Fmr1nb – Fmr1 neighbor protein, Mus musculus

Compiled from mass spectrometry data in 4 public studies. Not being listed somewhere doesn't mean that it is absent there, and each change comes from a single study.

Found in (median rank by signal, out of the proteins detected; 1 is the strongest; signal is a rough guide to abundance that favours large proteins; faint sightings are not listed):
  oocytes	rank 1700 of 4800 (2 studies, 1700 to 1800)
  testis	rank 5900 of 8600 (1 study)

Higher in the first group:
  zygotene vs leptotene spermatocytes — sorted male germ cells from mouse testis — 5.3× (n=3)

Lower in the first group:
  early diplotene vs late pachytene spermatocytes — sorted male germ cells from mouse testis — quantified only in Late pachytene (n=3)